Lipid profile of freeze-dried Gala apple (Malus domestica), positive-ion reversed-phase LC-MS

Store-bought Gala apples were cored, washed, cut into pieces, freeze-dried and ground to a powder, and lipids were profiled by reversed-phase liquid chromatography with quadrupole time-of-flight mass spectrometry in positive ion mode. Positive mode favours phosphatidylcholines, di- and triacylglycerols and galactolipids detected as adducts.

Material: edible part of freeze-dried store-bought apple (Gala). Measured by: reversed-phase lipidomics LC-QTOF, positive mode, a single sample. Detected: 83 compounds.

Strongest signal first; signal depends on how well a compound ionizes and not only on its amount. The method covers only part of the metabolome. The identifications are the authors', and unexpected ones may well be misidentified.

Rank	Name
1	PC 34:2
2	DG 34:2
3	PE 34:2
4	DG 36:4
5	DG 16:0_18:3
6	MGDG 18:1_18:3
7	DGDG 16:0_18:2
8	PI 34:2
9	MGDG 16:0_18:2
10	TG 50:2
11	PC 36:2
12	LPC 16:0
13	HexCer 18:1;O3/24:0;O
14	DGDG 18:1_18:3
15	DG 18:0_18:0
16	DGDG 18:2_18:3
17	PC 35:2
18	LPC 18:2
19	DGDG 18:0_18:2
20	DGDG 16:0_16:0
21	PI 32:0
22	AcylGlcADG 18:2_16:0_18:2
23	Cer 18:0;O3/24:0
24	DG 18:0_18:2
25	AcylGlcADG 16:0_16:0_18:2
26	DGDG 18:0_18:3
27	GlcADG 16:0_18:2
28	PC 36:1
29	DG 34:1
30	PE 36:2
31	DG 16:0_18:0
32	Cer 18:1;O3/25:0
33	TG 18:0_18:0_18:0
34	PC 32:0
35	HexCer 18:1;O3/25:0;O
36	LPE 16:0
37	Cer 18:2;O2/16:1
38	PC 38:2
39	Cer 18:1;O3/23:0
40	PI 34:3
41	DG 18:0_18:3
42	PG 16:0_18:1
43	LPC 18:0
44	PE 36:4
45	PI 36:2
46	HexCer 18:1;O3/23:0;O
47	PS 34:2
48	CAR 10:1
49	MGDG 18:1_18:2
50	TG 52:0
51	PS 38:2
52	AcylGlcADG 52:5
53	PE 18:2_23:0
54	PE 18:2_20:0
55	PC O-43:3
56	DG 18:2_20:0
57	LPE 18:2
58	TG 24:0
59	CAR 14:2
60	PC 34:0
61	TG 28:0
62	TG 48:1
63	Cer 18:1;O3/24:0
64	PE 35:2
65	DG 34:3
66	MGDG 18:1_18:1
67	TG 53:0
68	PS 41:2
69	LPC 20:0
70	CE 20:3
71	DG 18:2_22:0
72	TG 49:2
73	CAR 10:0
74	PC 39:2
75	PS 36:3
76	PC 35:1
77	CAR 14:1
78	TG 49:1
79	LPC 20:3
80	Cer 34:1;O2
81	TG 44:1
82	CE 18:2
83	Cer 40:1;O2

Phosphatidylcholine 34:2 and diacylglycerol 34:2 lead the list, with linoleic (18:2) chains common across classes. Galactolipids (MGDG, DGDG) and glucuronosyl-diacylglycerols appear at lower levels, as do hexosylceramides carrying trihydroxy sphingoid bases and hydroxylated very-long-chain fatty acids, typical of plant sphingolipids.